Subcellular compartment map of proteins in mock-infected human MRC-5 fibroblasts at 24 hours (rows 1–362 of 1087)

MRC-5 human fetal lung fibroblasts were mock-infected as the uninfected comparison for cells infected with human cytomegalovirus, and were harvested at the same time point as the one-day infected cells. The cells were fractionated by centrifugation. Proteins were assigned to organelles by machine-learning classification of their profiles across the fractions.

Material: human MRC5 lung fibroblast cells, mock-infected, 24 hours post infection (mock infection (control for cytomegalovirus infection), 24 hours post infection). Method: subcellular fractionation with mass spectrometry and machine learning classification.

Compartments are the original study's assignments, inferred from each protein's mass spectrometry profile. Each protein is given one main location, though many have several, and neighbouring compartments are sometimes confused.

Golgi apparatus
gene name,name,note
B3GALT6,"Beta-1,3-galactosyltransferase 6",
B4GALT1,"Beta-1,4-galactosyltransferase 1",
BPNT2,"Golgi-resident adenosine 3',5'-bisphosphate 3'-phosphatase",
CANT1,Soluble calcium-activated nucleotidase 1,
CHST14,Carbohydrate sulfotransferase 14,
DIPK1A,Divergent protein kinase domain 1A,UniProt's location: endoplasmic reticulum
DKK3,Dickkopf-related protein 3,UniProt's location: secreted
DSE,Dermatan-sulfate epimerase,
DSEL,Dermatan-sulfate epimerase-like protein,
EXTL2,Exostosin-like 2,UniProt's location: endoplasmic reticulum and secreted
FAM3C,Protein FAM3C,UniProt's location: secreted and cytoplasmic vesicle
GALNT2,Polypeptide N-acetylgalactosaminyltransferase 2,
GALNT5,Polypeptide N-acetylgalactosaminyltransferase 5,
GALNT6,Polypeptide N-acetylgalactosaminyltransferase 6,
GALNT7,N-acetylgalactosaminyltransferase 7,
GLCE,D-glucuronyl C5-epimerase,
GLG1,Golgi apparatus protein 1,
GLT8D1,Glycosyltransferase 8 domain-containing protein 1,
GOSR1,Golgi SNAP receptor complex member 1,
KIAA2013,Uncharacterized protein KIAA2013,
MAN1A1,"Mannosyl-oligosaccharide 1,2-alpha-mannosidase IA",
MAN1A2,"Mannosyl-oligosaccharide 1,2-alpha-mannosidase IB",
MAN1B1,"Endoplasmic reticulum mannosyl-oligosaccharide 1,2-alpha-mannosidase",UniProt's location: endoplasmic reticulum
MAN1C1,"Mannosyl-oligosaccharide 1,2-alpha-mannosidase IC",
MAN2A1,Alpha-mannosidase 2,
MCFD2,Multiple coagulation factor deficiency protein 2,
MGAT1,"Alpha-1,3-mannosyl-glycoprotein 2-beta-N-acetylglucosaminyltransferase",
MGAT2,"Alpha-1,6-mannosyl-glycoprotein 2-beta-N-acetylglucosaminyltransferase",
MGAT5,"Alpha-1,6-mannosylglycoprotein 6-beta-N-acetylglucosaminyltransferase A",
POMGNT1,"Protein O-linked-mannose beta-1,2-N-acetylglucosaminyltransferase 1",
QSOX2,Sulfhydryl oxidase 2,
SDF2,Stromal cell-derived factor 2,UniProt's location: secreted
SDF4,45 kDa calcium-binding protein,
SMIM7,Small integral membrane protein 7,
TM9SF1,Transmembrane 9 superfamily member 1,UniProt's location: lysosome and cytoplasmic vesicle
TM9SF2,Transmembrane 9 superfamily member 2,
TM9SF3,Transmembrane 9 superfamily member 3,
TM9SF4,Transmembrane 9 superfamily member 4,
TPST1,Protein-tyrosine sulfotransferase 1,
TRIP11,Thyroid receptor-interacting protein 11,
UXS1,UDP-glucuronic acid decarboxylase 1,
YIPF3,Protein YIPF3,
YIPF4,Protein YIPF4,

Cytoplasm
gene,name,note
AAK1,AP2-associated protein kinase 1,UniProt's location: cell membrane and membrane
AARS1,"Alanine--tRNA ligase, cytoplasmic",
ABI1,Abl interactor 1,
ACLY,ATP-citrate synthase,
ACO1,Cytoplasmic aconitate hydratase,
ACOT7,Cytosolic acyl coenzyme A thioester hydrolase,
ACTC1,"Actin, alpha cardiac muscle 1",
ACTG1,"Actin, cytoplasmic 2",
ACTN1,Alpha-actinin-1,
ACTR1A,Alpha-centractin,
ACTR2,Actin-related protein 2,
ACTR3,Actin-related protein 3,
ACVR1,Activin receptor type-1,UniProt's location: membrane
ADAM9,Disintegrin and metalloproteinase domain-containing protein 9,UniProt's location: cell membrane and secreted
ADH5,Alcohol dehydrogenase class-3,
AHCY,Adenosylhomocysteinase,
AHCYL1,S-adenosylhomocysteine hydrolase-like protein 1,
AHNAK,Neuroblast differentiation-associated protein AHNAK,UniProt's location: nucleus
AHNAK2,Protein AHNAK2,UniProt's location: nucleus
AIDA,"Axin interactor, dorsalization-associated protein",
AIMP2,Aminoacyl tRNA synthase complex-interacting multifunctional protein 2,
AK1,Adenylate kinase isoenzyme 1,
AKAP12,A-kinase anchor protein 12,
AKR1B1,Aldo-keto reductase family 1 member B1,
AKR1C2,Aldo-keto reductase family 1 member C2,
AKT1,RAC-alpha serine/threonine-protein kinase,
ALDOA,Fructose-bisphosphate aldolase A,
ANKFY1,Rabankyrin-5,
ANKRD13A,Ankyrin repeat domain-containing protein 13A,UniProt's location: cell membrane and late endosome
ANXA1,Annexin A1,
ANXA11,Annexin A11,
ANXA2,Annexin A2,UniProt's location: secreted and extracellular space
ANXA4,Annexin A4,UniProt's location: zymogen granule membrane
ANXA5,Annexin A5,
ANXA6,Annexin A6,
ANXA7,Annexin A7,
AP1G1,AP-1 complex subunit gamma-1,
APOB,Apolipoprotein B-100,
APPL2,DCC-interacting protein 13-beta,
APRT,Adenine phosphoribosyltransferase,
ARCN1,Coatomer subunit delta,
ARF1,ADP-ribosylation factor 1,UniProt's location: Golgi and synapse
ARF4,ADP-ribosylation factor 4,UniProt's location: Golgi and membrane
ARF6,ADP-ribosylation factor 6,
ARHGAP1,Rho GTPase-activating protein 1,
ARHGDIA,Rho GDP-dissociation inhibitor 1,
ARL1,ADP-ribosylation factor-like protein 1,UniProt's location: Golgi and membrane
ARL3,ADP-ribosylation factor-like protein 3,
ARL6IP1,ADP-ribosylation factor-like protein 6-interacting protein 1,UniProt's location: endomembrane system and endoplasmic reticulum
ARPC1A,Actin-related protein 2/3 complex subunit 1A,
ARPC2,Actin-related protein 2/3 complex subunit 2,
ARPC3,Actin-related protein 2/3 complex subunit 3,
ARPC4,Actin-related protein 2/3 complex subunit 4,
ARPC5,Actin-related protein 2/3 complex subunit 5,
ARVCF,Splicing regulator ARVCF,
ASNS,Asparagine synthetase [glutamine-hydrolyzing],
ATG9A,Autophagy-related protein 9A,
ATIC,Bifunctional purine biosynthesis protein ATIC,
ATP13A3,Polyamine-transporting ATPase 13A3,UniProt's location: recycling endosome membrane and early endosome membrane
ATP6V1A,V-type proton ATPase catalytic subunit A,
ATP6V1B2,"V-type proton ATPase subunit B, brain isoform",
ATP6V1C1,V-type proton ATPase subunit C 1,
ATP6V1D,V-type proton ATPase subunit D,
ATP6V1E1,V-type proton ATPase subunit E 1,
ATP6V1H,V-type proton ATPase subunit H,
ATP8B1,Phospholipid-transporting ATPase IC,UniProt's location: cell membrane and apical cell membrane
AXL,Tyrosine-protein kinase receptor UFO,UniProt's location: cell membrane
BAG3,BAG family molecular chaperone regulator 3,
BAIAP2L1,BAR/IMD domain-containing adapter protein 2-like 1,
BCAT1,"Branched-chain-amino-acid aminotransferase, cytosolic",
BIN1,Myc box-dependent-interacting protein 1,
BLVRA,Biliverdin reductase A,
BLVRB,Flavin reductase (NADPH),
BRK1,Protein BRICK1,
BROX,BRO1 domain-containing protein BROX,UniProt's location: nucleus
BTF3,Transcription factor BTF3,
BZW1,eIF5-mimic protein 2,
CAB39,Calcium-binding protein 39,
CALD1,Caldesmon,
CAMK2D,Calcium/calmodulin-dependent protein kinase type II subunit delta,UniProt's location: cell membrane and sarcolemma
CAND1,Cullin-associated NEDD8-dissociated protein 1,
CAP1,Adenylyl cyclase-associated protein 1,UniProt's location: cell membrane
CAP2,Adenylyl cyclase-associated protein 2,UniProt's location: cell membrane
CAPN1,Calpain-1 catalytic subunit,
CAPN2,Calpain-2 catalytic subunit,
CAPNS1,Calpain small subunit 1,
CAPZA2,F-actin-capping protein subunit alpha-2,
CAPZB,F-actin-capping protein subunit beta,
CARHSP1,Calcium-regulated heat-stable protein 1,
CARS1,"Cysteine--tRNA ligase, cytoplasmic",
CAST,Calpastatin,
CBR1,Carbonyl reductase [NADPH] 1,
CCM2,Cerebral cavernous malformations 2 protein,
CCN1,CCN family member 1,UniProt's location: secreted
CCNYL1,Cyclin-Y-like protein 1,UniProt's location: cell membrane
CCT2,T-complex protein 1 subunit beta,
CCT3,T-complex protein 1 subunit gamma,
CCT4,T-complex protein 1 subunit delta,
CCT5,T-complex protein 1 subunit epsilon,
CCT6A,T-complex protein 1 subunit zeta,
CCT7,T-complex protein 1 subunit eta,
CCT8,T-complex protein 1 subunit theta,
CD151,CD151 antigen,UniProt's location: cell membrane
CD248,Endosialin,UniProt's location: membrane
CD99,CD99 antigen,UniProt's location: membrane
CDC37,Hsp90 co-chaperone Cdc37,
CDC42BPA,Serine/threonine-protein kinase MRCK alpha,
CDH11,Cadherin-11,UniProt's location: cell membrane
CDH13,Cadherin-13,
CDH6,Cadherin-6,UniProt's location: cell membrane
CDV3,Protein CDV3 homolog,
CFL1,Cofilin-1,
CFL2,Cofilin-2,
CHMP2A,Charged multivesicular body protein 2a,UniProt's location: late endosome membrane and nucleus
CHMP2B,Charged multivesicular body protein 2b,
CHMP3,Charged multivesicular body protein 3,
CKB,Creatine kinase B-type,
CLCN3,H(+)/Cl(-) exchange transporter 3,UniProt's location: early endosome membrane and late endosome membrane
CLDN11,Claudin-11,UniProt's location: cell junction and tight junction
CLIC1,Chloride intracellular channel protein 1,
CLIC4,Chloride intracellular channel protein 4,
CMPK1,UMP-CMP kinase,
CNDP2,Cytosolic non-specific dipeptidase,
CNIH4,Protein cornichon homolog 4,UniProt's location: membrane and endoplasmic reticulum
CNN1,Calponin-1,
CNN2,Calponin-2,
CNN3,Calponin-3,
COPA,Coatomer subunit alpha,
COPB1,Coatomer subunit beta,
COPB2,Coatomer subunit beta',
COPG1,Coatomer subunit gamma-1,
COPS2,COP9 signalosome complex subunit 2,
COPS3,COP9 signalosome complex subunit 3,
COPS5,COP9 signalosome complex subunit 5,
COPS6,COP9 signalosome complex subunit 6,
CORO1B,Coronin-1B,
CORO1C,Coronin-1C,
COTL1,Coactosin-like protein,
CPNE1,Copine-1,
CPNE3,Copine-3,
CRIP2,Cysteine-rich protein 2,
CRK,Adapter molecule crk,
CRKL,Crk-like protein,
CSE1L,Exportin-2,
CSNK2B,Casein kinase II subunit beta,UniProt's location: nucleus
CSRP1,Cysteine and glycine-rich protein 1,UniProt's location: nucleus
CSRP2,Cysteine and glycine-rich protein 2,UniProt's location: nucleus
CSTB,Cystatin-B,
CTTN,Src substrate cortactin,
CUL3,Cullin-3,
CUL5,Cullin-5,UniProt's location: nucleus
CYFIP1,Cytoplasmic FMR1-interacting protein 1,
CYRIB,CYFIP-related Rac1 interactor B,UniProt's location: membrane and mitochondrion
DARS1,"Aspartate--tRNA ligase, cytoplasmic",
DBI,Acyl-CoA-binding protein,UniProt's location: endoplasmic reticulum and Golgi
DBN1,Drebrin,
DCTN2,Dynactin subunit 2,
DCUN1D3,DCN1-like protein 3,
DDAH1,"N(G),N(G)-dimethylarginine dimethylaminohydrolase 1",
DDAH2,Putative hydrolase DDAH2,
DDB1,DNA damage-binding protein 1,
DNAJA2,DnaJ homolog subfamily A member 2,UniProt's location: membrane
DNAJB2,DnaJ homolog subfamily B member 2,
DNAJC13,DnaJ homolog subfamily C member 13,UniProt's location: early endosome and early endosome membrane
DPP3,Dipeptidyl peptidase 3,
DPYSL2,Dihydropyrimidinase-related protein 2,
DSTN,Destrin,
DYNLRB1,Dynein light chain roadblock-type 1,
ECE1,Endothelin-converting enzyme 1,UniProt's location: cell membrane
EEF1A1,Elongation factor 1-alpha 1,
EEF1G,Elongation factor 1-gamma,
EEF2,Elongation factor 2,
EFHD2,EF-hand domain-containing protein D2,UniProt's location: membrane raft
EHD1,EH domain-containing protein 1,UniProt's location: recycling endosome membrane and early endosome membrane
EHD4,EH domain-containing protein 4,UniProt's location: early endosome membrane and recycling endosome membrane
EIF3A,Eukaryotic translation initiation factor 3 subunit A,
EIF3B,Eukaryotic translation initiation factor 3 subunit B,
EIF3C,Eukaryotic translation initiation factor 3 subunit C,
EIF3I,Eukaryotic translation initiation factor 3 subunit I,
EIF3K,Eukaryotic translation initiation factor 3 subunit K,
EIF3L,Eukaryotic translation initiation factor 3 subunit L,
EIF3M,Eukaryotic translation initiation factor 3 subunit M,
EIF4A1,Eukaryotic initiation factor 4A-I,
EIF4B,Eukaryotic translation initiation factor 4B,
EIF4G1,Eukaryotic translation initiation factor 4 gamma 1,
EIF4G2,Eukaryotic translation initiation factor 4 gamma 2,
EIF5,Eukaryotic translation initiation factor 5,
EIF5A,Eukaryotic translation initiation factor 5A-1,
EIF5B,Eukaryotic translation initiation factor 5B,
ELOB,Elongin-B,UniProt's location: nucleus
ENO1,Alpha-enolase,
EPG5,Ectopic P granules protein 5 homolog,
ESD,S-formylglutathione hydrolase,
ETF1,Eukaryotic peptide chain release factor subunit 1,
EXOC8,Exocyst complex component 8,
FAM114A1,Protein NOXP20,
FASN,Fatty acid synthase,
FBLIM1,Filamin-binding LIM protein 1,
FDPS,Farnesyl pyrophosphate synthase,
FERMT2,Fermitin family homolog 2,
FHL1,Four and a half LIM domains protein 1,
FHL2,Four and a half LIM domains protein 2,
FKBP15,FK506-binding protein 15,
FKBP1A,Peptidyl-prolyl cis-trans isomerase FKBP1A,
FKBP4,Peptidyl-prolyl cis-trans isomerase FKBP4,
FNTA,Protein farnesyltransferase/geranylgeranyltransferase type-1 subunit alpha,
FSCN1,Fascin,
FYCO1,FYVE and coiled-coil domain-containing protein 1,
G6PD,Glucose-6-phosphate 1-dehydrogenase,
GAPDH,Glyceraldehyde-3-phosphate dehydrogenase,
GBE1,"1,4-alpha-glucan-branching enzyme",
GBF1,Golgi-specific brefeldin A-resistance guanine nucleotide exchange factor 1,
GDI1,Rab GDP dissociation inhibitor alpha,
GDI2,Rab GDP dissociation inhibitor beta,
GET3,ATPase GET3,
GFPT1,Glutamine--fructose-6-phosphate aminotransferase [isomerizing] 1,
GJA1,Gap junction alpha-1 protein,UniProt's location: cell membrane and cell junction
GLO1,Lactoylglutathione lyase,
GLRX,Glutaredoxin-1,
GNA12,Guanine nucleotide-binding protein subunit alpha-12,
GOLGA2,Golgin subfamily A member 2,
GOT1,"Aspartate aminotransferase, cytoplasmic",
GPI,Glucose-6-phosphate isomerase,
GPS1,COP9 signalosome complex subunit 1,
GPX4,Phospholipid hydroperoxide glutathione peroxidase GPX4,
GSN,Gelsolin,
GSPT1,Eukaryotic peptide chain release factor GTP-binding subunit ERF3A,
GSS,Glutathione synthetase,
GSTM3,Glutathione S-transferase Mu 3,
GSTO1,Glutathione S-transferase omega-1,
GULP1,PTB domain-containing engulfment adapter protein 1,
GYG1,Glycogenin-1,
HARS1,"Histidine--tRNA ligase, cytoplasmic",
HERC4,Probable E3 ubiquitin-protein ligase HERC4,
HGS,Hepatocyte growth factor-regulated tyrosine kinase substrate,
HINT1,Adenosine 5'-monophosphoramidase HINT1,
HOOK3,Protein Hook homolog 3,
HPCAL1,Hippocalcin-like protein 1,UniProt's location: membrane
HSP90AA1,Heat shock protein HSP 90-alpha,
HSP90AB1,Heat shock protein HSP 90-beta,
HSPA1A,Heat shock 70 kDa protein 1A,
HSPA4,Heat shock 70 kDa protein 4,
HSPA8,Heat shock cognate 71 kDa protein,
HSPB1,Heat shock protein beta-1,
HSPB6,Heat shock protein beta-6,
HSPH1,Heat shock protein 105 kDa,
IAH1,Isoamyl acetate-hydrolyzing esterase 1 homolog,
IDH1,Isocitrate dehydrogenase [NADP] cytoplasmic,
IGF2BP3,Insulin-like growth factor 2 mRNA-binding protein 3,
ILK,Scaffold protein ILK,
INF2,Inverted formin-2,
IPO7,Importin-7,
IPO9,Importin-9,
IQGAP1,Ras GTPase-activating-like protein IQGAP1,
ISG15,Ubiquitin-like protein ISG15,
ITM2B,Integral membrane protein 2B,UniProt's location: Golgi and cell membrane
KATNAL2,Katanin p60 ATPase-containing subunit A-like 2,
KCTD12,BTB/POZ domain-containing protein KCTD12,UniProt's location: presynaptic cell membrane and postsynaptic cell membrane
KLC1,Kinesin light chain 1,
KPNA2,Importin subunit alpha-1,
KPNA3,Importin subunit alpha-4,
KPNB1,Importin subunit beta-1,
LAMTOR2,Ragulator complex protein LAMTOR2,UniProt's location: late endosome membrane and lysosome
LANCL1,Glutathione S-transferase LANCL1,
LASP1,LIM and SH3 domain protein 1,
LDHA,L-lactate dehydrogenase A chain,
LDHB,L-lactate dehydrogenase B chain,
LGALS3,Galectin-3,
LNPEP,Leucyl-cystinyl aminopeptidase,UniProt's location: cell membrane and secreted
LPP,Lipoma-preferred partner,
LRP1,Prolow-density lipoprotein receptor-related protein 1,
LRRC57,Leucine-rich repeat-containing protein 57,UniProt's location: membrane
M6PR,Cation-dependent mannose-6-phosphate receptor,UniProt's location: lysosome
MAP1LC3B,Microtubule-associated protein 1 light chain 3 beta,
MAP2K2,Dual specificity mitogen-activated protein kinase kinase 2,
MAPK1,Mitogen-activated protein kinase 1,
MAPRE1,Microtubule-associated protein RP/EB family member 1,
MARCKS,Myristoylated alanine-rich C-kinase substrate,
MARCKSL1,MARCKS-related protein,
MDH1,"Malate dehydrogenase, cytoplasmic",
MEAK7,MTOR-associated protein MEAK7,
MGLL,Monoglyceride lipase,
MGRN1,E3 ubiquitin-protein ligase MGRN1,
MICALL1,MICAL-like protein 1,
MMP14,Matrix metalloproteinase-14,
MPP1,55 kDa erythrocyte membrane protein,UniProt's location: cell membrane and cell projection
MRC2,C-type mannose receptor 2,UniProt's location: membrane
MSN,Moesin,
MT1X,Metallothionein-1X,
MTAP,S-methyl-5'-thioadenosine phosphorylase,
MVP,Major vault protein,
MYO10,Unconventional myosin-X,
MYO1E,Unconventional myosin-Ie,
NAALADL2,Inactive N-acetylated-alpha-linked acidic dipeptidase-like protein 2,UniProt's location: membrane
NACA,"Nascent polypeptide-associated complex subunit alpha, muscle-specific form",
NAGK,N-acetyl-D-glucosamine kinase,
NAP1L1,Nucleosome assembly protein 1-like 1,
NAPA,Alpha-soluble NSF attachment protein,UniProt's location: cell membrane
NAPG,Gamma-soluble NSF attachment protein,UniProt's location: membrane and Golgi
NARS1,"Asparagine--tRNA ligase, cytoplasmic",
NECAP2,Adaptin ear-binding coat-associated protein 2,
NEDD8,Ubiquitin-like protein NEDD8,UniProt's location: nucleus
NIBAN1,Protein Niban 1,
NIBAN2,Protein Niban 2,
NKX1-1,NK1 transcription factor-related protein 1,UniProt's location: nucleus
NME1,Nucleoside diphosphate kinase A,
NME2,Nucleoside diphosphate kinase B,
NONO,Non-POU domain-containing octamer-binding protein,UniProt's location: nucleus and nucleolus
NPEPPS,Puromycin-sensitive aminopeptidase,
NPM1,Nucleophosmin,
NQO1,NAD(P)H dehydrogenase [quinone] 1,
NRAS,GTPase NRas,UniProt's location: cell membrane and Golgi
NRBP1,Nuclear receptor-binding protein,
NSF,Vesicle-fusing ATPase,
NT5C2,Cytosolic purine 5'-nucleotidase,
NUDC,Nuclear migration protein nudC,
OLA1,Obg-like ATPase 1,
OPTN,Optineurin,
OSBP,Oxysterol-binding protein 1,

The Golgi class contains glycosylation and glycosaminoglycan-synthesis enzymes such as B3GALT6, GLCE, MAN1A1 and UXS1. The mitochondrion class spans mitochondrial ribosomal, translation and ATP synthase assembly proteins.